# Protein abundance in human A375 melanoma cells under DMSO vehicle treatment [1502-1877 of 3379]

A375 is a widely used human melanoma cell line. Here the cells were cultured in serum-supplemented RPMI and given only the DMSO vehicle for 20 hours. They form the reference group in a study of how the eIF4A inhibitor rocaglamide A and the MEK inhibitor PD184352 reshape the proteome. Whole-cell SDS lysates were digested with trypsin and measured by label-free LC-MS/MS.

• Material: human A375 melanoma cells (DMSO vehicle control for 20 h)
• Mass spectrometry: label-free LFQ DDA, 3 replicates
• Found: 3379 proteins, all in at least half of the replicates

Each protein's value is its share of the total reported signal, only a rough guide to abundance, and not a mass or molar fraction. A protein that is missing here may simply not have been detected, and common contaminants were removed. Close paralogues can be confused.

| gene | protein name | abundance (ppm) |
| --- | --- | --- |
| POLDIP3 | Polymerase delta-interacting protein 3 | 62 |
| DHX36 | ATP-dependent DNA/RNA helicase DHX36 | 62 |
| NDUFA8 | NADH dehydrogenase [ubiquinone] 1 alpha subcomplex subunit 8 | 62 |
| MRPS9 | Small ribosomal subunit protein uS9m | 62 |
| DNTTIP2 | Deoxynucleotidyltransferase terminal-interacting protein 2 | 62 |
| APEH | Acylamino-acid-releasing enzyme | 62 |
| NUP153 | Nuclear pore complex protein Nup153 | 61 |
| PFKL | ATP-dependent 6-phosphofructokinase, liver type | 61 |
| UBE2D3/UBE2D2 | Ubiquitin-conjugating enzyme E2 D3 | 61 |
| POR | NADPH--cytochrome P450 reductase | 61 |
| LAMC1 | Laminin subunit gamma-1 | 61 |
| PDLIM5 | PDZ and LIM domain protein 5 | 61 |
| NUP85 | Nuclear pore complex protein Nup85 | 61 |
| CUL4A | Cullin-4A | 61 |
| RYBP | RING1 and YY1-binding protein | 61 |
| HLA-DRA | HLA class II histocompatibility antigen, DR alpha chain | 61 |
| WDR75 | WD repeat-containing protein 75 | 61 |
| RAE1 | mRNA export factor RAE1 | 61 |
| ATAD3B | ATPase family AAA domain-containing protein 3B | 61 |
| AASDHPPT | L-aminoadipate-semialdehyde dehydrogenase-phosphopantetheinyl transferase | 61 |
| H0YC42 | Tumor protein D52 | 61 |
| ABHD10 | Palmitoyl-protein thioesterase ABHD10, mitochondrial | 61 |
| PRKACA | cAMP-dependent protein kinase catalytic subunit alpha | 60 |
| ZPR1 | Zinc finger protein ZPR1 | 60 |
| RNMT | mRNA cap guanine-N(7) methyltransferase | 60 |
| CDK11B/CDK11A | Cyclin-dependent kinase 11B | 60 |
| ITPR3 | Inositol 1,4,5-trisphosphate-gated calcium channel ITPR3 | 60 |
| QDPR | Dihydropteridine reductase | 60 |
| AK4 | Adenylate kinase 4, mitochondrial | 60 |
| CRNKL1 | Crooked neck-like protein 1 | 60 |
| ACAT2 | Acetyl-CoA acetyltransferase, cytosolic | 60 |
| UBLCP1 | Ubiquitin-like domain-containing CTD phosphatase 1 | 60 |
| RRM2 | Ribonucleoside-diphosphate reductase subunit M2 | 60 |
| NDUFB11 | NADH dehydrogenase [ubiquinone] 1 beta subcomplex subunit 11, mitochondrial | 60 |
| NUDCD1 | NudC domain-containing protein 1 | 60 |
| PDLIM7 | PDZ and LIM domain protein 7 | 60 |
| GTF3C1 | General transcription factor 3C polypeptide 1 | 59 |
| YKT6 | Synaptobrevin homolog YKT6 | 59 |
| UTP3 | Something about silencing protein 10 | 59 |
| EXOSC2 | Exosome complex component RRP4 | 59 |
| PTRH2 | Peptidyl-tRNA hydrolase 2, mitochondrial | 59 |
| SGTA | Small glutamine-rich tetratricopeptide repeat-containing protein alpha | 59 |
| CBX5 | Chromobox protein homolog 5 | 59 |
| RFC2 | Replication factor C subunit 2 | 59 |
| EXOSC3 | Exosome complex component RRP40 | 59 |
| MTX1 | Metaxin-1 | 59 |
| LLPH | Protein LLP homolog | 59 |
| PTGFRN | Prostaglandin F2 receptor negative regulator | 59 |
| CLPP | ATP-dependent Clp protease proteolytic subunit, mitochondrial | 59 |
| PTPA | Serine/threonine-protein phosphatase 2A activator | 59 |
| PPAN | Suppressor of SWI4 1 homolog | 59 |
| WDR82 | WD repeat-containing protein 82 | 58 |
| ELOC | Elongin-C | 58 |
| CHMP4B | Charged multivesicular body protein 4b | 58 |
| MRPL1 | Large ribosomal subunit protein uL1m | 58 |
| SRRM1 | Serine/arginine repetitive matrix protein 1 | 58 |
| CDC73 | Parafibromin | 58 |
| UTP4 | U3 small nucleolar RNA-associated protein 4 homolog | 57 |
| POLR1C | DNA-directed RNA polymerases I and III subunit RPAC1 | 57 |
| UBXN7 | UBX domain-containing protein 7 | 57 |
| MYO18A | Unconventional myosin-XVIIIa | 57 |
| PEA15 | Astrocytic phosphoprotein PEA-15 | 57 |
| SYMPK | Symplekin | 57 |
| PRPSAP2 | Phosphoribosyl pyrophosphate synthase-associated protein 2 | 57 |
| CPD | Carboxypeptidase D | 57 |
| THAP12 | 52 kDa repressor of the inhibitor of the protein kinase | 57 |
| TKFC | Triokinase/FMN cyclase | 56 |
| TNKS1BP1 | 182 kDa tankyrase-1-binding protein | 56 |
| NEDD8 | Ubiquitin-like protein NEDD8 | 56 |
| SUMF2 | Inactive C-alpha-formylglycine-generating enzyme 2 | 56 |
| TMX3 | Protein disulfide-isomerase TMX3 | 56 |
| SMARCC2 | SWI/SNF complex subunit SMARCC2 | 56 |
| VPS29 | Vacuolar protein sorting-associated protein 29 | 56 |
| XRN1 | 5'-3' exoribonuclease 1 | 56 |
| WDR77 | Methylosome protein WDR77 | 56 |
| TRA2A | Transformer-2 protein homolog alpha | 56 |
| TGOLN2 | Trans-Golgi network integral membrane protein 2 | 55 |
| OXCT1 | Succinyl-CoA:3-ketoacid coenzyme A transferase 1, mitochondrial | 55 |
| UBA3 | NEDD8-activating enzyme E1 catalytic subunit | 55 |
| INF2 | Inverted formin-2 | 55 |
| UQCRH | Cytochrome b-c1 complex subunit 6, mitochondrial | 55 |
| GAPVD1 | GTPase-activating protein and VPS9 domain-containing protein 1 | 55 |
| NDUFS5 | NADH dehydrogenase [ubiquinone] iron-sulfur protein 5 | 55 |
| CLNS1A | Methylosome subunit pICln | 55 |
| SMARCB1 | SWI/SNF-related matrix-associated actin-dependent regulator of chromatin subfamily B member 1 | 55 |
| VPS4B | Vacuolar protein sorting-associated protein 4B | 55 |
| IDH3G | Isocitrate dehydrogenase [NAD] subunit gamma, mitochondrial | 55 |
| ANKIB1 | Ankyrin repeat and IBR domain-containing protein 1 | 55 |
| PAPSS1 | Bifunctional 3'-phosphoadenosine 5'-phosphosulfate synthase 1 | 55 |
| ZW10 | Centromere/kinetochore protein zw10 homolog | 55 |
| SEC23IP | SEC23-interacting protein | 55 |
| DNAJA3 | DnaJ homolog subfamily A member 3, mitochondrial | 55 |
| TMCO1 | Calcium load-activated calcium channel | 55 |
| RDH11 | Retinol dehydrogenase 11 | 55 |
| MRPL44 | Large ribosomal subunit protein mL44 | 55 |
| LAMP2 | Lysosome-associated membrane glycoprotein 2 | 55 |
| CHCHD3 | MICOS complex subunit MIC19 | 55 |
| CLPTM1 | Putative lipid scramblase CLPTM1 | 55 |
| LGALS3BP | Galectin-3-binding protein | 55 |
| RMDN1 | Regulator of microtubule dynamics protein 1 | 55 |
| ATAD1 | Outer mitochondrial transmembrane helix translocase | 54 |
| CSK | Tyrosine-protein kinase CSK | 54 |
| NGDN | Neuroguidin | 54 |
| CD47 | Leukocyte surface antigen CD47 | 54 |
| NCEH1 | Neutral cholesterol ester hydrolase 1 | 54 |
| RPA3 | Replication protein A 14 kDa subunit | 54 |
| THOP1 | Thimet oligopeptidase | 54 |
| KRR1 | KRR1 small subunit processome component homolog | 54 |
| NAA50 | N-alpha-acetyltransferase 50 | 54 |
| SRPK1 | SRSF protein kinase 1 | 54 |
| SYPL1 | Synaptophysin-like protein 1 | 54 |
| IMP3 | U3 small nucleolar ribonucleoprotein protein IMP3 | 54 |
| H1-1 | Histone H1.1 | 54 |
| MYADM | Myeloid-associated differentiation marker | 54 |
| WDR5 | WD repeat-containing protein 5 | 54 |
| ERLIN1 | Erlin-1 | 54 |
| MBOAT7 | Membrane-bound acylglycerophosphatidylinositol O-acyltransferase MBOAT7 | 53 |
| ARID1A | AT-rich interactive domain-containing protein 1A | 53 |
| EIF4H | Eukaryotic translation initiation factor 4H | 53 |
| NCOA5 | Nuclear receptor coactivator 5 | 53 |
| NUP88 | Nuclear pore complex protein Nup88 | 53 |
| TMA16 | Translation machinery-associated protein 16 | 53 |
| TUBB2B | Tubulin beta-2B chain | 53 |
| CSRP1 | Cysteine and glycine-rich protein 1 | 53 |
| SUCLA2 | Succinate--CoA ligase [ADP-forming] subunit beta, mitochondrial | 53 |
| LYPLA1 | Acyl-protein thioesterase 1 | 53 |
| MRPL38 | Large ribosomal subunit protein mL38 | 53 |
| HNRNPH2 | Heterogeneous nuclear ribonucleoprotein H2 | 52 |
| PCYOX1 | Prenylcysteine oxidase 1 | 52 |
| TBCE | Tubulin-specific chaperone E | 52 |
| PFDN4 | Prefoldin subunit 4 | 52 |
| BUD31 | Protein BUD31 homolog | 52 |
| UHRF1 | E3 ubiquitin-protein ligase UHRF1 | 52 |
| TBL2 | Transducin beta-like protein 2 | 52 |
| ILK | Scaffold protein ILK | 52 |
| MOCOS | Molybdenum cofactor sulfurase | 52 |
| KIF2A | Kinesin-like protein KIF2A | 52 |
| RAD23A | UV excision repair protein RAD23 homolog A | 52 |
| CTBP2 | C-terminal-binding protein 2 | 52 |
| USP9X | Ubiquitin carboxyl-terminal hydrolase 9X | 52 |
| PTPN11 | Tyrosine-protein phosphatase non-receptor type 11 | 52 |
| ANKRD35 | Ankyrin repeat domain-containing protein 35 | 52 |
| MT-ATP8 | ATP synthase F(0) complex subunit 8 | 52 |
| NELFB | Negative elongation factor B | 52 |
| PWP1 | Periodic tryptophan protein 1 homolog | 52 |
| GSPT2 | Eukaryotic peptide chain release factor GTP-binding subunit ERF3B | 51 |
| CMSS1 | Protein CMSS1 | 51 |
| CEP152 | Centrosomal protein of 152 kDa | 51 |
| DNAJC8 | DnaJ homolog subfamily C member 8 | 51 |
| AAAS | Aladin | 51 |
| DENR | Density-regulated protein | 51 |
| RRP1 | Ribosomal RNA processing protein 1 homolog A | 51 |
| EXOSC9 | Exosome complex component RRP45 | 51 |
| AP3S1 | AP-3 complex subunit sigma-1 | 51 |
| MTHFD2 | Bifunctional methylenetetrahydrofolate dehydrogenase/cyclohydrolase, mitochondrial | 51 |
| PPIH | Peptidyl-prolyl cis-trans isomerase H | 51 |
| P3H1 | Prolyl 3-hydroxylase 1 | 51 |
| EIF4E | Eukaryotic translation initiation factor 4E | 51 |
| ZNF622 | Cytoplasmic 60S subunit biogenesis factor ZNF622 | 50 |
| NSDHL | Sterol-4-alpha-carboxylate 3-dehydrogenase, decarboxylating | 50 |
| ACSL4 | Long-chain-fatty-acid--CoA ligase 4 | 50 |
| ATP5ME | ATP synthase F(0) complex subunit e, mitochondrial | 50 |
| EIF1 | Eukaryotic translation initiation factor 1 | 50 |
| PDS5B | Sister chromatid cohesion protein PDS5 homolog B | 50 |
| ARF6 | ADP-ribosylation factor 6 | 50 |
| BLVRA | Biliverdin reductase A | 50 |
| PODXL | Podocalyxin | 50 |
| DDT/DDTL | D-dopachrome decarboxylase | 50 |
| ADK | Adenosine kinase | 50 |
| UGP2 | UTP--glucose-1-phosphate uridylyltransferase | 50 |
| GYS1 | Glycogen [starch] synthase, muscle | 50 |
| WDR74 | WD repeat-containing protein 74 | 50 |
| MICOS13 | MICOS complex subunit MIC13 | 49 |
| MRPS2 | Small ribosomal subunit protein uS2m | 49 |
| NT5E | 5'-nucleotidase | 49 |
| TBCB | Tubulin-folding cofactor B | 49 |
| SPCS3 | Signal peptidase complex subunit 3 | 49 |
| DNHD1 | Dynein heavy chain domain-containing protein 1 | 49 |
| SIN3A | Paired amphipathic helix protein Sin3a | 49 |
| MRPL16 | Large ribosomal subunit protein uL16m | 49 |
| PUM1 | Pumilio homolog 1 | 48 |
| COMT | Catechol O-methyltransferase | 48 |
| MYDGF | Myeloid-derived growth factor | 48 |
| VAPB | Vesicle-associated membrane protein-associated protein B/C | 48 |
| MAGEC2 | Melanoma-associated antigen C2 | 48 |
| RER1 | Protein RER1 | 48 |
| TMX4 | Thioredoxin-related transmembrane protein 4 | 48 |
| GRSF1 | G-rich sequence factor 1 | 48 |
| RTN1 | Reticulon-1 | 48 |
| CDK12 | Cyclin-dependent kinase 12 | 48 |
| PAIP1 | Polyadenylate-binding protein-interacting protein 1 | 48 |
| IPO11 | Importin-11 | 48 |
| CD74 | HLA class II histocompatibility antigen gamma chain | 48 |
| RAB35 | Ras-related protein Rab-35 | 48 |
| MRPL28 | Large ribosomal subunit protein bL28m | 48 |
| FLOT2 | Flotillin-2 | 48 |
| GYG1 | Glycogenin-1 | 48 |
| SMARCD1 | SWI/SNF-related matrix-associated actin-dependent regulator of chromatin subfamily D member 1 | 48 |
| NUFIP2 | FMR1-interacting protein NUFIP2 | 48 |
| BRD4 | Bromodomain-containing protein 4 | 48 |
| PLP2 | Proteolipid protein 2 | 48 |
| TRMT112 | Multifunctional methyltransferase subunit TRM112-like protein | 47 |
| SLC30A7 | Zinc transporter 7 | 47 |
| GATD3 | Glutamine amidotransferase-like class 1 domain-containing protein 3, mitochondrial | 47 |
| RAP2C/RAP2A | Ras-related protein Rap-2c | 47 |
| DYNC1I2 | Cytoplasmic dynein 1 intermediate chain 2 | 47 |
| RBM42 | RNA-binding protein 42 | 47 |
| CD151 | CD151 antigen | 47 |
| DNAJC2 | DnaJ homolog subfamily C member 2 | 47 |
| NPC2 | NPC intracellular cholesterol transporter 2 | 47 |
| SUMO1 | Small ubiquitin-related modifier 1 | 47 |
| DPY30 | Protein dpy-30 homolog | 47 |
| TRMT1 | tRNA (guanine(26)-N(2))-dimethyltransferase | 47 |
| MTX2 | Metaxin-2 | 46 |
| CIRBP | Cold-inducible RNA-binding protein | 46 |
| MRPS22 | Small ribosomal subunit protein mS22 | 46 |
| KIFC1 | Kinesin-like protein KIFC1 | 46 |
| POLD1 | DNA polymerase delta catalytic subunit | 46 |
| NOP10 | H/ACA ribonucleoprotein complex subunit 3 | 46 |
| SRP9 | Signal recognition particle 9 kDa protein | 46 |
| CUL1 | Cullin-1 | 46 |
| PNO1 | RNA-binding protein PNO1 | 46 |
| FAF1 | FAS-associated factor 1 | 46 |
| MRPL3 | Large ribosomal subunit protein uL3m | 46 |
| TMEM214 | Transmembrane protein 214 | 45 |
| NQO1 | NAD(P)H dehydrogenase [quinone] 1 | 45 |
| LRSAM1 | E3 ubiquitin-protein ligase LRSAM1 | 45 |
| ARPC5 | Actin-related protein 2/3 complex subunit 5 | 45 |
| POLR2E | DNA-directed RNA polymerases I, II, and III subunit RPABC1 | 45 |
| ARF5 | ADP-ribosylation factor 5 | 45 |
| RCL1 | RNA 3'-terminal phosphate cyclase-like protein | 45 |
| SEC63 | Translocation protein SEC63 homolog | 45 |
| SURF6 | Surfeit locus protein 6 | 45 |
| ATP5F1EP2/ATP5F1E | ATP synthase subunit epsilon-like protein, mitochondrial | 45 |
| MRPL22 | Large ribosomal subunit protein uL22m | 45 |
| NDUFB8 | NADH dehydrogenase [ubiquinone] 1 beta subcomplex subunit 8, mitochondrial | 45 |
| CLPB | Mitochondrial disaggregase | 45 |
| MRPS18B | Small ribosomal subunit protein mS40 | 45 |
| OCIAD1 | OCIA domain-containing protein 1 | 44 |
| RPRD2 | Regulation of nuclear pre-mRNA domain-containing protein 2 | 44 |
| DDX20 | Probable ATP-dependent RNA helicase DDX20 | 44 |
| CAMK2D | Calcium/calmodulin-dependent protein kinase type II subunit delta | 44 |
| PHF6 | PHD finger protein 6 | 44 |
| AHCTF1 | Protein ELYS | 44 |
| ETHE1 | Persulfide dioxygenase ETHE1, mitochondrial | 44 |
| NRAS/HRAS | GTPase NRas | 44 |
| PIGS | GPI-anchor transamidase component PIGS | 44 |
| MTHFD1L | Monofunctional C1-tetrahydrofolate synthase, mitochondrial | 44 |
| BTF3L4 | Transcription factor BTF3 homolog 4 | 44 |
| PURA | Transcriptional activator protein Pur-alpha | 44 |
| THOC1 | THO complex subunit 1 | 44 |
| CHERP | Calcium homeostasis endoplasmic reticulum protein | 44 |
| ZC3H15 | Zinc finger CCCH domain-containing protein 15 | 44 |
| MOV10 | Helicase MOV-10 | 44 |
| SAP18 | Histone deacetylase complex subunit SAP18 | 44 |
| UBE2O | (E3-independent) E2 ubiquitin-conjugating enzyme | 44 |
| NIPSNAP2 | Protein NipSnap homolog 2 | 44 |
| OGFR | Opioid growth factor receptor | 43 |
| POLA1 | DNA polymerase alpha catalytic subunit | 43 |
| NOL7 | U3 small nucleolar RNA-associated protein NOL7 | 43 |
| MAP1S | Microtubule-associated protein 1S | 43 |
| CALD1 | Caldesmon | 43 |
| RPL29 | Large ribosomal subunit protein eL29 | 43 |
| SUN2 | SUN domain-containing protein 2 | 43 |
| YARS2 | Tyrosine--tRNA ligase, mitochondrial | 43 |
| CIAPIN1 | Anamorsin | 43 |
| CCDC124 | Coiled-coil domain-containing protein 124 | 43 |
| UROD | Uroporphyrinogen decarboxylase | 43 |
| DNAJB11 | DnaJ homolog subfamily B member 11 | 43 |
| LDLR | Low-density lipoprotein receptor | 43 |
| ALG1 | Chitobiosyldiphosphodolichol beta-mannosyltransferase | 43 |
| FKBP2 | Peptidyl-prolyl cis-trans isomerase FKBP2 | 43 |
| NRP1 | Neuropilin-1 | 43 |
| HINT2 | Adenosine 5'-monophosphoramidase HINT2 | 43 |
| UBE3A | Ubiquitin-protein ligase E3A | 42 |
| SLC4A7 | Sodium bicarbonate cotransporter 3 | 42 |
| MBD3 | Methyl-CpG-binding domain protein 3 | 42 |
| UBE2V1 | Ubiquitin-conjugating enzyme E2 variant 1 | 42 |
| B2M | Beta-2-microglobulin | 42 |
| MRPL17 | Large ribosomal subunit protein bL17m | 42 |
| ACADSB | Short/branched chain specific acyl-CoA dehydrogenase, mitochondrial | 42 |
| CNN2 | Calponin-2 | 42 |
| ATP5PD | ATP synthase peripheral stalk subunit d, mitochondrial | 42 |
| TES | Testin | 42 |
| NDUFAF2 | NADH dehydrogenase [ubiquinone] 1 alpha subcomplex assembly factor 2 | 42 |
| PYM1 | Partner of Y14 and mago | 42 |
| BCAP29 | B-cell receptor-associated protein 29 | 42 |
| DHODH | Dihydroorotate dehydrogenase (quinone), mitochondrial | 42 |
| RHEB | GTP-binding protein Rheb | 42 |
| MEAK7 | MTOR-associated protein MEAK7 | 41 |
| UTRN | Utrophin | 41 |
| PHC2 | Polyhomeotic-like protein 2 | 41 |
| RAB18 | Ras-related protein Rab-18 | 41 |
| TP53BP1 | TP53-binding protein 1 | 41 |
| DCTPP1 | dCTP pyrophosphatase 1 | 41 |
| RAD18 | E3 ubiquitin-protein ligase RAD18 | 41 |
| PRAF2 | PRA1 family protein 2 | 41 |
| IGF2R | Cation-independent mannose-6-phosphate receptor | 41 |
| DCUN1D5 | DCN1-like protein 5 | 41 |
| MAGEA10 | Melanoma-associated antigen 10 | 41 |
| HLA-C | HLA class I histocompatibility antigen, C alpha chain | 41 |
| ERGIC1 | Endoplasmic reticulum-Golgi intermediate compartment protein 1 | 41 |
| EXOSC8 | Exosome complex component RRP43 | 41 |
| HSP90AB4P | Putative heat shock protein HSP 90-beta 4 | 40 |
| MELTF | Melanotransferrin | 40 |
| MRPL9 | Large ribosomal subunit protein bL9m | 40 |
| SRSF11 | Serine/arginine-rich splicing factor 11 | 40 |
| CSTF1 | Cleavage stimulation factor subunit 1 | 40 |
| NUP62 | Nuclear pore glycoprotein p62 | 40 |
| RLIG1 | RNA ligase 1 | 40 |
| SYAP1 | Synapse-associated protein 1 | 40 |
| TJP2 | Tight junction protein 2 | 40 |
| PAFAH1B3 | Platelet-activating factor acetylhydrolase IB subunit alpha1 | 40 |
| GFUS | GDP-L-fucose synthase | 40 |
| METAP1 | Methionine aminopeptidase 1 | 40 |
| RAD21 | Double-strand-break repair protein rad21 homolog | 40 |
| ENAH | Protein enabled homolog | 40 |
| BOD1L1 | Biorientation of chromosomes in cell division protein 1-like 1 | 39 |
| IDH2 | Isocitrate dehydrogenase [NADP], mitochondrial | 39 |
| HDGFL2 | Hepatoma-derived growth factor-related protein 2 | 39 |
| PRPF38A | Pre-mRNA-splicing factor 38A | 39 |
| ACADM | Medium-chain specific acyl-CoA dehydrogenase, mitochondrial | 39 |
| RBM22 | Pre-mRNA-splicing factor RBM22 | 39 |
| CHAMP1 | Chromosome alignment-maintaining phosphoprotein 1 | 39 |
| SIGMAR1 | Sigma non-opioid intracellular receptor 1 | 39 |
| GAP43 | Neuromodulin | 39 |
| MRPL45 | Large ribosomal subunit protein mL45 | 39 |
| PPP1R8 | Nuclear inhibitor of protein phosphatase 1 | 39 |
| GGCT | Gamma-glutamylcyclotransferase | 39 |
| PURB | Transcriptional regulator protein Pur-beta | 39 |
| POGZ | Pogo transposable element with ZNF domain | 39 |
| YTHDF2 | YTH domain-containing family protein 2 | 39 |
| CUL3 | Cullin-3 | 39 |
| NOL10 | Nucleolar protein 10 | 39 |
| UCHL3 | Ubiquitin carboxyl-terminal hydrolase isozyme L3 | 38 |
| DNAJC3 | DnaJ homolog subfamily C member 3 | 38 |
| HEXA | Beta-hexosaminidase subunit alpha | 38 |
| SSR3 | Translocon-associated protein subunit gamma | 38 |
| YIF1B | Protein YIF1B | 38 |
| PRP4K | Serine/threonine-protein kinase PRP4 homolog | 38 |
| TRMT6 | tRNA (adenine(58)-N(1))-methyltransferase non-catalytic subunit TRM6 | 38 |
| CDH13 | Cadherin-13 | 38 |
| BCAS2 | Pre-mRNA-splicing factor SPF27 | 38 |
| AKAP8 | A-kinase anchor protein 8 | 38 |
| PALS2 | Protein PALS2 | 38 |
| CTCF | Transcriptional repressor CTCF | 38 |
| IGF2BP2 | Insulin-like growth factor 2 mRNA-binding protein 2 | 38 |
| FAM98B | Protein FAM98B | 38 |
| PDE8A | High affinity cAMP-specific and IBMX-insensitive 3',5'-cyclic phosphodiesterase 8A | 38 |
| GSR | Glutathione reductase, mitochondrial | 38 |
| RPP30 | Ribonuclease P protein subunit p30 | 38 |
| NDRG1 | Protein NDRG1 | 38 |
| NCKAP1 | Nck-associated protein 1 | 38 |
| ELOVL1 | Very long chain fatty acid elongase 1 | 38 |
| PNPLA6 | Patatin-like phospholipase domain-containing protein 6 | 38 |
| CHP1 | Calcineurin B homologous protein 1 | 37 |
| MRPS23 | Small ribosomal subunit protein mS23 | 37 |
| EPS8 | Epidermal growth factor receptor kinase substrate 8 | 37 |
| PRPS1 | Ribose-phosphate pyrophosphokinase 1 | 37 |
| FERMT2 | Fermitin family homolog 2 | 37 |
| PRNP | Major prion protein | 37 |
| CMAS | N-acylneuraminate cytidylyltransferase | 37 |
| GEMIN4 | Gem-associated protein 4 | 37 |
| RHOG | Rho-related GTP-binding protein RhoG | 37 |
| CPSF3 | Cleavage and polyadenylation specificity factor subunit 3 | 37 |
| ACP1 | Low molecular weight phosphotyrosine protein phosphatase | 37 |
| TNPO2 | Transportin-2 | 37 |
| NUBP1 | Cytosolic Fe-S cluster assembly factor NUBP1 | 37 |
| MRPL47 | Large ribosomal subunit protein uL29m | 37 |
| TXNDC17 | Thioredoxin domain-containing protein 17 | 37 |
| KMT2D | Histone-lysine N-methyltransferase 2D | 37 |
| APOO | MICOS complex subunit MIC26 | 37 |
| PTPN12 | Tyrosine-protein phosphatase non-receptor type 12 | 37 |
| ZC3H18 | Zinc finger CCCH domain-containing protein 18 | 37 |
| UNC45A | Protein unc-45 homolog A | 37 |
| MFAP1 | Microfibrillar-associated protein 1 | 37 |